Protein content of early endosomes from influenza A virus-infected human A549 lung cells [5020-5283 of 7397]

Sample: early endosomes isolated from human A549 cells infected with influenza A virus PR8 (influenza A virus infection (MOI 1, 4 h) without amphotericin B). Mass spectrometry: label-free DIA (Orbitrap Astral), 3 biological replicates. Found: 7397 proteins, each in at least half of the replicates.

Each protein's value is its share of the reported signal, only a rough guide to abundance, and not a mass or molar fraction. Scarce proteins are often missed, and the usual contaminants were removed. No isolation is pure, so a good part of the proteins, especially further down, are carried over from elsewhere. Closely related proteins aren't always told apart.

NIPSNAP1 (Protein NipSnap homolog 1); 11 ppm
MYH13 (Myosin-13); 11 ppm
DNAH2 (Dynein axonemal heavy chain 2); 11 ppm
CTTNBP2NL (CTTNBP2 N-terminal-like protein); 11 ppm
LRFN4 (Leucine-rich repeat and fibronectin type-III domain-containing protein 4); 11 ppm
UAP1 (UDP-N-acetylhexosamine pyrophosphorylase); 11 ppm
UAP1L1 (UDP-N-acetylhexosamine pyrophosphorylase-like protein 1); 11 ppm
CFH (Complement factor H); 11 ppm
SCO2 (Protein SCO2 homolog, mitochondrial); 11 ppm
DCTD (Deoxycytidylate deaminase); 11 ppm
PTEN (Phosphatidylinositol 3,4,5-trisphosphate 3-phosphatase and dual-specificity protein phosphatase PTEN); 11 ppm
IGDCC4 (Immunoglobulin superfamily DCC subclass member 4); 11 ppm
MRPL38 (Large ribosomal subunit protein mL38); 11 ppm
LIMK1 (LIM domain kinase 1); 11 ppm
RBM15B (Putative RNA-binding protein 15B); 11 ppm
TTK (Dual specificity protein kinase TTK); 11 ppm
CPSF2 (Cleavage and polyadenylation specificity factor subunit 2); 11 ppm
PDCL (Phosducin-like protein); 11 ppm
TUFT1 (Tuftelin); 11 ppm
ATR (Serine/threonine-protein kinase ATR); 11 ppm
DNAAF10 (Dynein axonemal assembly factor 10); 11 ppm
SUGP2 (SURP and G-patch domain-containing protein 2); 11 ppm
ALPP (Alkaline phosphatase, placental type); 11 ppm
STARD7 (StAR-related lipid transfer protein 7, mitochondrial); 11 ppm
CASP8 (Caspase-8); 11 ppm
TTC28 (Tetratricopeptide repeat protein 28); 11 ppm
LEO1 (RNA polymerase-associated protein LEO1); 11 ppm
MRPL48 (Large ribosomal subunit protein mL48); 11 ppm
RCC1 (Regulator of chromosome condensation); 11 ppm
EBI3 (Interleukin-27 subunit beta); 11 ppm
AFAP1L2 (Actin filament-associated protein 1-like 2); 11 ppm
AVEN (Cell death regulator Aven); 11 ppm
MRPL4 (Large ribosomal subunit protein uL4m); 11 ppm
NOL6 (Nucleolar protein 6); 11 ppm
EIF2D (Eukaryotic translation initiation factor 2D); 11 ppm
NGDN (Neuroguidin); 11 ppm
PMPCA (Mitochondrial-processing peptidase subunit alpha); 11 ppm
RBM34 (RNA-binding protein 34); 11 ppm
RIPK1 (Receptor-interacting serine/threonine-protein kinase 1); 11 ppm
WDFY3 (WD repeat and FYVE domain-containing protein 3); 11 ppm
SEC24D (Protein transport protein Sec24D); 11 ppm
ACP3 (Prostatic acid phosphatase); 11 ppm
PLAT (Tissue-type plasminogen activator); 11 ppm
PLPBP (Pyridoxal phosphate homeostasis protein); 11 ppm
PIBF1 (Progesterone-induced-blocking factor 1); 11 ppm
FANCI (Fanconi anemia group I protein); 11 ppm
GTPBP1 (GTP-binding protein 1); 11 ppm
RPS6KC1 (Ribosomal protein S6 kinase delta-1); 11 ppm
AKR7A2 (Aflatoxin B1 aldehyde reductase member 2); 11 ppm
CERS2 (Ceramide synthase 2); 11 ppm
ZG16B (Pancreatic adenocarcinoma up-regulated factor); 11 ppm
EFHD1 (EF-hand domain-containing protein D1); 11 ppm
ZFR (Zinc finger RNA-binding protein); 11 ppm
PRPF38B (Pre-mRNA-splicing factor 38B); 11 ppm
PCDHB2 (Protocadherin beta-2); 11 ppm
PAFAH2 (Platelet-activating factor acetylhydrolase 2, cytoplasmic); 11 ppm
CHERP (Calcium homeostasis endoplasmic reticulum protein); 11 ppm
DHX38 (Pre-mRNA-splicing factor ATP-dependent RNA helicase PRP16); 11 ppm
NELFCD (Negative elongation factor C/D); 11 ppm
CHRAC1 (Chromatin accessibility complex protein 1); 11 ppm
PHPT1 (14 kDa phosphohistidine phosphatase); 11 ppm
ITGB2 (Integrin beta-2); 11 ppm
MAP2K1 (Dual specificity mitogen-activated protein kinase kinase 1); 11 ppm
CEP192 (Centrosomal protein of 192 kDa); 11 ppm
DDX54 (ATP-dependent RNA helicase DDX54); 11 ppm
UQCR10 (Cytochrome b-c1 complex subunit 9); 11 ppm
UNC119B (Protein unc-119 homolog B); 11 ppm
HPS3 (BLOC-2 complex member HPS3); 11 ppm
NCOA5 (Nuclear receptor coactivator 5); 11 ppm
ARPP19 (cAMP-regulated phosphoprotein 19); 11 ppm
NMNAT1 (Nicotinamide/nicotinic acid mononucleotide adenylyltransferase 1); 11 ppm
TTC17 (Tetratricopeptide repeat protein 17); 11 ppm
DCUN1D5 (DCN1-like protein 5); 11 ppm
RBM33 (RNA-binding protein 33); 11 ppm
CHEK1 (Serine/threonine-protein kinase Chk1); 11 ppm
SAMD9 (Sterile alpha motif domain-containing protein 9); 11 ppm
AGL (Glycogen debranching enzyme); 11 ppm
AP1S3 (AP-1 complex subunit sigma-3); 11 ppm
DNAJA3 (DnaJ homolog subfamily A member 3, mitochondrial); 11 ppm
ST7 (Suppressor of tumorigenicity 7 protein); 11 ppm
EML1 (Echinoderm microtubule-associated protein-like 1); 11 ppm
GRIP1 (Glutamate receptor-interacting protein 1); 11 ppm
KIN (DNA/RNA-binding protein KIN17); 11 ppm
ERMAP (Erythroid membrane-associated protein); 11 ppm
RILPL1 (RILP-like protein 1); 11 ppm
SELENOO (Protein adenylyltransferase SelO, mitochondrial); 11 ppm
CETN3 (Centrin-3); 11 ppm
PCSK9 (Proprotein convertase subtilisin/kexin type 9); 11 ppm
ALG13 (UDP-N-acetylglucosamine transferase subunit ALG13); 11 ppm
PADI2 (Protein-arginine deiminase type-2); 11 ppm
CCDC28A (Coiled-coil domain-containing protein 28A); 11 ppm
IRAK2 (Interleukin-1 receptor-associated kinase-like 2); 11 ppm
PCK2 (Phosphoenolpyruvate carboxykinase [GTP], mitochondrial); 11 ppm
RRP8 (Ribosomal RNA-processing protein 8); 11 ppm
SEMA4D (Semaphorin-4D); 11 ppm
CHST7 (Carbohydrate sulfotransferase 7); 11 ppm
SUMO1 (Small ubiquitin-related modifier 1); 11 ppm
MRPL18 (Large ribosomal subunit protein uL18m); 11 ppm
FAM171B (Protein FAM171B); 11 ppm
NBN (Nibrin); 11 ppm
INTS13 (Integrator complex subunit 13); 11 ppm
TMEM126A (Transmembrane protein 126A); 11 ppm
CDC26 (Anaphase-promoting complex subunit CDC26); 11 ppm
IRS2 (Insulin receptor substrate 2); 11 ppm
EIF2B5 (Translation initiation factor eIF2B subunit epsilon); 10 ppm
PPM1H (Protein phosphatase 1H); 10 ppm
MICALL2 (MICAL-like protein 2); 10 ppm
PEX12 (Peroxisome assembly protein 12); 10 ppm
ZDHHC14 (Palmitoyltransferase ZDHHC14); 10 ppm
USP13 (Ubiquitin carboxyl-terminal hydrolase 13); 10 ppm
NUDT16L1 (Tudor-interacting repair regulator protein); 10 ppm
ARMC6 (Armadillo repeat-containing protein 6); 10 ppm
CIAO3 (Cytosolic iron-sulfur assembly component 3); 10 ppm
DCTN5 (Dynactin subunit 5); 10 ppm
DZIP1 (Cilium assembly protein DZIP1); 10 ppm
FGD1 (FYVE, RhoGEF and PH domain-containing protein 1); 10 ppm
PARP2 (Poly [ADP-ribose] polymerase 2); 10 ppm
CABLES1 (CDK5 and ABL1 enzyme substrate 1); 10 ppm
TRA2B (Transformer-2 protein homolog beta); 10 ppm
NAA30 (N-alpha-acetyltransferase 30); 10 ppm
CDH6 (Cadherin-6); 10 ppm
PPIL3 (Peptidyl-prolyl cis-trans isomerase-like 3); 10 ppm
SUCLA2 (Succinate--CoA ligase [ADP-forming] subunit beta, mitochondrial); 10 ppm
BIN1 (Myc box-dependent-interacting protein 1); 10 ppm
LNX2 (Ligand of Numb protein X 2); 10 ppm
EFNB2 (Ephrin-B2); 10 ppm
MYO5B (Unconventional myosin-Vb); 10 ppm
MFN1 (Mitofusin-1); 10 ppm
LMF1 (Lipase maturation factor 1); 10 ppm
CDH7 (Cadherin-7); 10 ppm
UBR2 (E3 ubiquitin-protein ligase UBR2); 10 ppm
ZNHIT2 (Zinc finger HIT domain-containing protein 2); 10 ppm
MRPL15 (Large ribosomal subunit protein uL15m); 10 ppm
C2CD2 (C2 domain-containing protein 2); 10 ppm
PLEKHM1 (Pleckstrin homology domain-containing family M member 1); 10 ppm
SNX14 (Sorting nexin-14); 10 ppm
UBQLN4 (Ubiquilin-4); 10 ppm
RBM12B (RNA-binding protein 12B); 10 ppm
TXLNG (Gamma-taxilin); 10 ppm
SEC11C (Signal peptidase complex catalytic subunit SEC11C); 10 ppm
PPP1R16B (Protein phosphatase 1 regulatory inhibitor subunit 16B); 10 ppm
TPGS1 (Tubulin polyglutamylase complex subunit 1); 10 ppm
NFAT5 (Nuclear factor of activated T-cells 5); 10 ppm
ERBB3 (Receptor tyrosine-protein kinase erbB-3); 10 ppm
CRABP2 (Cellular retinoic acid-binding protein 2); 10 ppm
POLB (DNA polymerase beta); 10 ppm
ALDH18A1 (Delta-1-pyrroline-5-carboxylate synthase); 10 ppm
ADK (Adenosine kinase); 10 ppm
TRAFD1 (TRAF-type zinc finger domain-containing protein 1); 10 ppm
RHOD (Rho-related GTP-binding protein RhoD); 10 ppm
NOL9 (Polynucleotide 5'-hydroxyl-kinase NOL9); 10 ppm
LANCL2 (LanC-like protein 2); 10 ppm
TIMM8A (Mitochondrial import inner membrane translocase subunit Tim8 A); 10 ppm
GARRE1 (Granule associated Rac and RHOG effector protein 1); 10 ppm
HHIP (Hedgehog-interacting protein); 10 ppm
LIG1 (DNA ligase 1); 10 ppm
B4DYS3 (cDNA FLJ58307, moderately similar to Protein MICAL-2); 10 ppm
TMEM106C (Transmembrane protein 106C); 10 ppm
NUBP2 (Cytosolic Fe-S cluster assembly factor NUBP2); 10 ppm
CEP131 (Centrosomal protein of 131 kDa); 10 ppm
WDR7 (WD repeat-containing protein 7); 10 ppm
MTX3 (Metaxin-3); 10 ppm
TTC21B (Tetratricopeptide repeat protein 21B); 10 ppm
CRACD (Capping protein-inhibiting regulator of actin dynamics); 10 ppm
NUDT16 (U8 snoRNA-decapping enzyme); 10 ppm
SIPA1L2 (Signal-induced proliferation-associated 1-like protein 2); 10 ppm
RPGRIP1L (Protein fantom); 10 ppm
NDUFS7 (NADH dehydrogenase [ubiquinone] iron-sulfur protein 7, mitochondrial); 10 ppm
PLEKHN1 (Pleckstrin homology domain-containing family N member 1); 10 ppm
F2RL1 (Proteinase-activated receptor 2); 10 ppm
NDUFAF3 (NADH dehydrogenase [ubiquinone] 1 alpha subcomplex assembly factor 3); 10 ppm
NUDT2 (Bis(5'-nucleosyl)-tetraphosphatase [asymmetrical]); 10 ppm
DPH2 (2-(3-amino-3-carboxypropyl)histidine synthase subunit 2); 10 ppm
MBNL2 (Muscleblind-like protein 2); 10 ppm
PLEKHG2 (Pleckstrin homology domain-containing family G member 2); 10 ppm
MAP7D2 (MAP7 domain-containing protein 2); 10 ppm
ZFYVE9 (Zinc finger FYVE domain-containing protein 9); 10 ppm
FGD4 (FYVE, RhoGEF and PH domain-containing protein 4); 10 ppm
PMVK (Phosphomevalonate kinase); 10 ppm
TMEM18 (Transmembrane protein 18); 10 ppm
NCOA3 (Nuclear receptor coactivator 3); 10 ppm
DNAAF5 (Dynein axonemal assembly factor 5); 10 ppm
UTP11 (Probable U3 small nucleolar RNA-associated protein 11); 10 ppm
UBE3C (Ubiquitin-protein ligase E3C); 10 ppm
PPP1R8 (Nuclear inhibitor of protein phosphatase 1); 10 ppm
SLC2A13 (Proton myo-inositol cotransporter); 10 ppm
C6orf132 (Uncharacterized protein C6orf132); 10 ppm
RPS6KA1 (Ribosomal protein S6 kinase alpha-1); 10 ppm
B4E2V3 (non-specific serine/threonine protein kinase); 10 ppm
SEPTIN6 (Septin-6); 10 ppm
CNOT8 (CCR4-NOT transcription complex subunit 8); 10 ppm
NLE1 (Notchless protein homolog 1); 10 ppm
DNAJC21 (DnaJ homolog subfamily C member 21); 10 ppm
TACO1 (Translational activator of cytochrome c oxidase 1); 10 ppm
IDI1 (Isopentenyl-diphosphate Delta-isomerase 1); 10 ppm
MAP3K4 (Mitogen-activated protein kinase kinase kinase 4); 10 ppm
POLR2H (DNA-directed RNA polymerases I, II, and III subunit RPABC3); 10 ppm
WDR33 (pre-mRNA 3' end processing protein WDR33); 10 ppm
SIK3 (Serine/threonine-protein kinase SIK3); 10 ppm
ARID2 (AT-rich interactive domain-containing protein 2); 10 ppm
GTF2F1 (General transcription factor IIF subunit 1); 9.9 ppm
HCCS (Holocytochrome c-type synthase); 9.9 ppm
HDAC6 (Protein deacetylase HDAC6); 9.9 ppm
SMAD5 (Mothers against decapentaplegic homolog 5); 9.9 ppm
PROS1 (Vitamin K-dependent protein S); 9.9 ppm
TMEM184A (Transmembrane protein 184A); 9.9 ppm
RASEF (Ras and EF-hand domain-containing protein); 9.9 ppm
TRMT10C (tRNA methyltransferase 10 homolog C); 9.9 ppm
ZYG11B (Protein zyg-11 homolog B); 9.9 ppm
AHCYL2 (Adenosylhomocysteinase 3); 9.9 ppm
OGFOD3 (2-oxoglutarate and iron-dependent oxygenase domain-containing protein 3); 9.9 ppm
MYD88 (Myeloid differentiation primary response protein MyD88); 9.9 ppm
FNDC3A (Fibronectin type-III domain-containing protein 3A); 9.9 ppm
ECD (Protein ecdysoneless homolog); 9.9 ppm
UBAC1 (Ubiquitin-associated domain-containing protein 1); 9.9 ppm
TMEM161A (Transmembrane protein 161A); 9.9 ppm
PRR4 (Proline-rich protein 4); 9.9 ppm
MAPK3 (Mitogen-activated protein kinase 3); 9.9 ppm
IFT88 (Intraflagellar transport protein 88 homolog); 9.9 ppm
NDRG2 (Protein NDRG2); 9.9 ppm
POLR2C (DNA-directed RNA polymerase II subunit RPB3); 9.9 ppm
JAG2 (Protein jagged-2); 9.8 ppm
TTC4 (Tetratricopeptide repeat protein 4); 9.8 ppm
SLC6A17 (Sodium-dependent neutral amino acid transporter SLC6A17); 9.8 ppm
MFSD9 (Major facilitator superfamily domain-containing protein 9); 9.8 ppm
TMEM59L (Transmembrane protein 59-like); 9.8 ppm
WDR45 (WD repeat domain phosphoinositide-interacting protein 4); 9.8 ppm
MVK (Mevalonate kinase); 9.8 ppm
VSIG8 (V-set and immunoglobulin domain-containing protein 8); 9.8 ppm
NDUFA9 (NADH dehydrogenase [ubiquinone] 1 alpha subcomplex subunit 9, mitochondrial); 9.8 ppm
NFIC (Nuclear factor 1 C-type); 9.8 ppm
ALDH6A1 (Methylmalonate-semialdehyde/malonate-semialdehyde dehydrogenase [acylating], mitochondrial); 9.8 ppm
GRAMD4 (GRAM domain-containing protein 4); 9.8 ppm
TUT7 (Terminal uridylyltransferase 7); 9.8 ppm
GJC1 (Gap junction gamma-1 protein); 9.8 ppm
KCNAB2 (Voltage-gated potassium channel subunit beta-2); 9.8 ppm
LPIN1 (Phosphatidate phosphatase LPIN1); 9.8 ppm
AUH (Methylglutaconyl-CoA hydratase, mitochondrial); 9.8 ppm
EXOSC9 (Exosome complex component RRP45); 9.8 ppm
EPHA4 (Ephrin type-A receptor 4); 9.8 ppm
AP5M1 (AP-5 complex subunit mu-1); 9.7 ppm
ADI1 (Acireductone dioxygenase); 9.7 ppm
VSIG10L (V-set and immunoglobulin domain-containing protein 10-like); 9.7 ppm
UBE2R2 (Ubiquitin-conjugating enzyme E2 R2); 9.7 ppm
PXDN (Peroxidasin homolog); 9.7 ppm
ILKAP (Integrin-linked kinase-associated serine/threonine phosphatase 2C); 9.7 ppm
ATP6V1E2 (V-type proton ATPase subunit E 2); 9.7 ppm
RDH13 (Retinol dehydrogenase 13); 9.7 ppm
SMARCD2 (SWI/SNF-related matrix-associated actin-dependent regulator of chromatin subfamily D member 2); 9.7 ppm
CORO1A (Coronin-1A); 9.7 ppm
ATXN3 (Ataxin-3); 9.7 ppm
SLC35B3 (Adenosine 3'-phospho 5'-phosphosulfate transporter 2); 9.7 ppm
AARS2 (Alanine--tRNA ligase, mitochondrial); 9.7 ppm
PSMB10 (Proteasome subunit beta type-10); 9.7 ppm
MUC7 (Mucin-7); 9.7 ppm
PTPN9 (Tyrosine-protein phosphatase non-receptor type 9); 9.7 ppm
PRKAG2 (5'-AMP-activated protein kinase subunit gamma-2); 9.7 ppm
CARD10 (Caspase recruitment domain-containing protein 10); 9.7 ppm
TRMT61B (tRNA (adenine(58)-N(1))-methyltransferase, mitochondrial); 9.7 ppm
URB1 (Nucleolar pre-ribosomal-associated protein 1); 9.6 ppm
PAPSS1 (Bifunctional 3'-phosphoadenosine 5'-phosphosulfate synthase 1); 9.6 ppm
SARM1 (NAD(+) hydrolase SARM1); 9.6 ppm
IQSEC1 (IQ motif and SEC7 domain-containing protein 1); 9.6 ppm
POLR3F (DNA-directed RNA polymerase III subunit RPC6); 9.6 ppm